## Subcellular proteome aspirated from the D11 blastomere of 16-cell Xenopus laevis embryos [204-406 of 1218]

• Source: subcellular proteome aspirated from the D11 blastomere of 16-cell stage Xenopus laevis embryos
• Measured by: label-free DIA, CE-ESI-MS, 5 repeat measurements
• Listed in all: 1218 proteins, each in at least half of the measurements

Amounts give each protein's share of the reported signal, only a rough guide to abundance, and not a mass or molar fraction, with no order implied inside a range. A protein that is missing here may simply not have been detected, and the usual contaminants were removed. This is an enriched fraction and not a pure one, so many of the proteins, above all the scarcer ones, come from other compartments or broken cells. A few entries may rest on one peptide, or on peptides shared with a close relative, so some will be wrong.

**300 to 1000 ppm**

| symbol | protein |
| --- | --- |
| AARS | Alanine--tRNA ligase |
| acly.L | ATP-citrate synthase |
| actr2.L | Uncharacterized protein |
| adh5.L | S-(hydroxymethyl)glutathione dehydrogenase |
| adsl.L | Adenylosuccinate lyase |
| AK2 | Adenylate kinase 2, mitochondrial |
| aldh2.L | MGC80785 protein |
| anxa7.L | Annexin |
| atp5f1b.S | ATP synthase subunit beta |
| atp5f1c.S | ATP synthase subunit gamma |
| atp5pb.S | ATP synthase subunit b |
| atp5pd.L | ATP synthase subunit d, mitochondrial |
| atp5po.L | ATP synthase subunit O, mitochondrial |
| atp6v1a.L | H(+)-transporting two-sector ATPase |
| bdh2.L | Uncharacterized protein |
| cbr1.3.L | Carbonyl reductase (NADPH) |
| cltc.L | Clathrin heavy chain |
| cox4i2.S | Cytochrome c oxidase subunit 4 |
| cox6a1.L | Cytochrome c oxidase subunit |
| cox7a2.S | Cox7a2a protein |
| cpvl.L | LOC100127263 protein |
| cse1l.S | Chromosome segregation 1-like protein |
| ctsc.S | Cathepsin C |
| dapl1.L | Uncharacterized protein |
| dars1.L | Aspartate--tRNA ligase, cytoplasmic |
| decr1.L | 2,4-dienoyl-CoA reductase [(3E)-enoyl-CoA-producing], mitochondrial |
| dhfr.L | Dihydrofolate reductase |
| dhrs11.S | Dehydrogenase/reductase SDR family member 11 |
| eci1.L | MGC82167 protein |
| eef1d.L | Elongation factor 1-delta |
| EIF3A | Eukaryotic translation initiation factor 3 subunit A |
| eif4g1.S | Eukaryotic Translation initiation factor 4 gamma, 1 S homeolog isoform X2 |
| eno1.L | 2-phospho-D-glycerate hydro-lyase |
| etfa.S | Electron transfer flavoprotein subunit alpha |
| etfb.L | Electron transfer flavoprotein subunit beta |
| g3bp1.S | MGC80186 protein |
| gsn.S | Actin-depolymerizing factor |
| hadh.L | Hadhsc-prov protein |
| hadhb.L | Trifunctional enzyme subunit beta, mitochondrial |
| hsd17b10.S | 3-hydroxyacyl-CoA dehydrogenase type-2 |
| hspa4.L | Heat shock 70 kDa protein 4 |
| hspa5.S | 78 kDa glucose-regulated protein |
| hspd1.L | 60 kDa chaperonin |
| igf2bp3.S | Uncharacterized protein |
| LSM3 | U6 snRNA-associated Sm-like protein LSm3 |
| mtch2.L | MGC64562 protein |
| myh9.L | Nonmuscle myosin II heavy chain A |
| ndufa10.S | NADH dehydrogenase [ubiquinone] 1 alpha subcomplex subunit 10, mitochondrial |
| ndufb7.L | Complex I-B18 |
| ndufb8.L | Complex I-ASHI |
| ndufs1.L | NADH-ubiquinone oxidoreductase 75 kDa subunit, mitochondrial |
| ndufs2.L | Complex I-49kD |
| ndufv1.L | NADH dehydrogenase [ubiquinone] flavoprotein 1, mitochondrial |
| p4hb.L | Protein disulfide-isomerase |
| pdcd5.L | Programmed cell death protein 5 |
| pdia3.S | Protein disulfide-isomerase |
| pgk1.L | Phosphoglycerate kinase |
| ppib.S | Peptidyl-prolyl cis-trans isomerase |
| prmt5.L | Protein arginine N-methyltransferase 5 |
| psma1.L | Proteasome subunit alpha type |
| psma2.S | Proteasome subunit alpha type |
| psmb1.S | Proteasome subunit beta |
| psmb2.L | Proteasome subunit beta |
| psmb5.L | Proteasome subunit beta |
| psmc3-a | 26S proteasome regulatory subunit 6A-A |
| psmc5.L | AAA domain-containing protein |
| psmd11.L | PCI domain-containing protein |
| pygl.L | Alpha-1,4 glucan phosphorylase |
| rab10.L | MGC68629 protein |
| rab11b.1.L | LOC494642 protein |
| rab1a.S | Rab1-prov protein |
| ranbp1.S | MGC64314 protein |
| rpe.S | Ribulose-phosphate 3-epimerase |
| rpl15.S | Ribosomal protein L15 |
| rpl36.S | 60S ribosomal protein L36 |
| rpl6.L | 60S ribosomal protein L6 |
| rpl8.L | 60S ribosomal protein L8 |
| rps20.L | 40S ribosomal protein S20 |
| rps26.L | 40S ribosomal protein S26 |
| rps27l.L | 40S ribosomal protein S27 |
| rps3a.L | 40S ribosomal protein S3a |
| rps3a.S | 40S ribosomal protein S3a |
| rps4x.S | 40S ribosomal protein S4 |
| ruvbl1.L | RuvB-like helicase |
| ruvbl2.L | RuvB-like helicase |
| scp2.L | Acetyl-CoA C-myristoyltransferase |
| sdr16c5.L | Short chain dehydrogenase/reductase family 16C member 5 L homeolog isoform X1 |
| shmt2.L | Serine hydroxymethyltransferase |
| snd1.L | Staphylococcal nuclease domain-containing protein |
| sod1.L | Superoxide dismutase |
| sod1.S | Superoxide dismutase |
| stip1 | Stress-induced-phosphoprotein 1 |
| suclg1.S | Succinate--CoA ligase |
| surf1.L | SURF1-like protein |
| tstd3.L | Rhodanese domain-containing protein |
| tuba5.L | Tubulin alpha chain |
| tubal3.1.S | Tubulin alpha chain |
| ube2n.L | UBC core domain-containing protein |
| uchl1.L | Ubiquitin carboxyl-terminal hydrolase |
| uchl3.L | Ubiquitin carboxyl-terminal hydrolase |
| ufd1.L | Ubiquitin recognition factor in ER-associated degradation protein 1 |
| umps.L | Uridine 5'-monophosphate synthase |
| uqcrc2.L | Uqcrc2 protein |
| usp10.S | Ubiquitin carboxyl-terminal hydrolase |
| usp5.S | Ubiquitin carboxyl-terminal hydrolase |
| vat1.S | LOC100036826 protein |
| XELAEV_18000032mg | Uncharacterized protein |
| XELAEV_18000429mg | CCT-epsilon |
| XELAEV_18000507mg | Fumarate hydratase, mitochondrial |
| XELAEV_18003923mg | 40S ribosomal protein S12 |
| XELAEV_18005127mg | Uncharacterized protein |
| XELAEV_18005217mg | 60S ribosomal protein L9 |
| XELAEV_18005305mg | Multifunctional protein ADE2 |
| XELAEV_18005411mg | Uncharacterized protein |
| XELAEV_18006476mg | Ubiquitin carboxyl extension protein 80 |
| XELAEV_18006685mg | 15-oxoprostaglandin 13-reductase |
| XELAEV_18006966mg | HABP4_PAI-RBP1 domain-containing protein |
| XELAEV_18007955mg | Aldehyde dehydrogenase (NAD(+)) |
| XELAEV_18007973mg | Uncharacterized protein |
| XELAEV_18008152mg | Transcription factor BTF3 |
| XELAEV_18008331mg | Succinyl-CoA:3-ketoacid-coenzyme A transferase |
| XELAEV_18008662mg | Programmed cell death protein 4 |
| XELAEV_18008935mg | ANAPC4_WD40 domain-containing protein |
| XELAEV_18010218mg | Phosphoenolpyruvate carboxykinase (GTP) |
| XELAEV_18010883mg | Beta-hexosaminidase |
| XELAEV_18011255mg | Cystatin domain-containing protein |
| XELAEV_18011715mg | SMB domain-containing protein |
| XELAEV_18011978mg | 60S acidic ribosomal protein P2 |
| XELAEV_18011986mg | Uncharacterized protein |
| XELAEV_18013403mg | NAC-A/B domain-containing protein |
| XELAEV_18014570mg | Uncharacterized protein |
| XELAEV_18015986mg | ATP-dependent 6-phosphofructokinase |
| XELAEV_18016290mg | Uncharacterized protein |
| XELAEV_18016520mg | Ribonucleoside-diphosphate reductase |
| XELAEV_18017531mg | TIP120 domain-containing protein |
| XELAEV_18018744mg | Vacuolar proton pump subunit B |
| XELAEV_18019824mg | Aldo_ket_red domain-containing protein |
| XELAEV_18021302mg | HATPase_c domain-containing protein |
| XELAEV_18021938mg | Complex I-30kD |
| XELAEV_18022141mg | Transaldolase |
| XELAEV_18023939mg | 60S ribosomal protein L32 |
| XELAEV_18023965mg | Imidazolonepropionate hydrolase |
| XELAEV_18024169mg | Pyruvate carboxylase |
| XELAEV_18024190mg | Dipeptidyl peptidase 3 |
| XELAEV_18024326mg | 26S proteasome non-ATPase regulatory subunit 13 |
| XELAEV_18025048mg | GH18 domain-containing protein |
| XELAEV_18025130mg | Phosphoglucomutase-1 isoform X2 |
| XELAEV_18025391mg | Ribosomal_L18_c domain-containing protein |
| XELAEV_18025932mg | Glutaminyl-tRNA synthetase |
| XELAEV_18027426mg | 26S proteasome non-ATPase regulatory subunit 2 |
| XELAEV_18027752mg | Uncharacterized protein |
| XELAEV_18027787mg | Acyltransferase |
| XELAEV_18028549mg | Histone H4 |
| XELAEV_18028950mg | Superoxide dismutase |
| XELAEV_18030581mg | ADP-ribosylation factor |
| XELAEV_18031001mg | 3-hydroxyisobutyrate dehydrogenase |
| XELAEV_18031324mg | Succinate dehydrogenase [ubiquinone] flavoprotein subunit, mitochondrial |
| XELAEV_18031782mg | M20_dimer domain-containing protein |
| XELAEV_18032253mg | 14_3_3 domain-containing protein |
| XELAEV_18032592mg | Uncharacterized protein |
| XELAEV_18033916mg | 14_3_3 domain-containing protein |
| XELAEV_18034304mg | Thioredoxin domain-containing protein |
| XELAEV_18037845mg | Glycogen [starch] synthase |
| XELAEV_18037954mg | Uncharacterized protein |
| XELAEV_18039369mg | 26S proteasome non-ATPase regulatory subunit 8 |
| XELAEV_18039438mg | Aldedh domain-containing protein |
| XELAEV_18040992mg | Ubiquitin-activating enzyme E1 |
| XELAEV_18041118mg | Proteasome subunit alpha type-3 |
| XELAEV_18041232mg | AAA domain-containing protein |
| XELAEV_18041692mg | Glucose-6-phosphate 1-dehydrogenase |
| XELAEV_18041763mg | Uncharacterized protein |
| XELAEV_18042362mg | HELP domain-containing protein |
| XELAEV_18042999mg | 26S proteasome non-ATPase regulatory subunit 4 |
| XELAEV_18043196mg | Importin N-terminal domain-containing protein |
| XELAEV_18044306mg | 60S ribosomal protein L13a |
| XELAEV_18045940mg | Ribosomal protein L19 |
| XELAEV_18047295mg | AICAR transformylase/inosine monophosphate cyclohydrolase |
| ywhab.L | 14_3_3 domain-containing protein |

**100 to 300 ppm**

| gene | protein |
| --- | --- |
| cad.L | CAD protein |
| echs1.L | Enoyl-CoA hydratase, mitochondrial |
| eml4.S | HELP domain-containing protein |
| flnb.L | Filamin-B isoform X3 |
| gart.L | Trifunctional purine biosynthetic protein adenosine-3 |
| gmds.S | GDP-D-mannose dehydratase |
| hexb.L | Beta-hexosaminidase |
| jpt1.L | Jupiter microtubule associated homolog 1 |
| nsfl1c.L | NSFL1 cofactor p47 |
| rpl3.L | Rpl3-prov protein |
| rps8.S | 40S ribosomal protein S8 |
| tagln2.L | Transgelin |
| XELAEV_18010244mg | Protein arginine N-methyltransferase 5 |
| XELAEV_18010837mg | Cytochrome c oxidase polypeptide VIIc |
| XELAEV_18013189mg | Uncharacterized protein |
| XELAEV_18015093mg | Ras-related protein Rab-39B |
| XELAEV_18016423mg | Ras-related protein Rab-6B isoform X2 |
| XELAEV_18016425mg | NADH dehydrogenase [ubiquinone] 1 subunit C2 |
| XELAEV_18018228mg | Deoxyuridine 5'-triphosphate nucleotidohydrolase |
| XELAEV_18036219mg | GB1/RHD3-type G domain-containing protein |
| XELAEV_18036416mg | Aldo_ket_red domain-containing protein |
| XELAEV_18039531mg | AAA domain-containing protein |
| XELAEV_18042934mg | Uncharacterized protein |
| XELAEV_18045434mg | 2,4-dienoyl-CoA reductase 2 |
| XELAEV_18047812mg | Uncharacterized protein |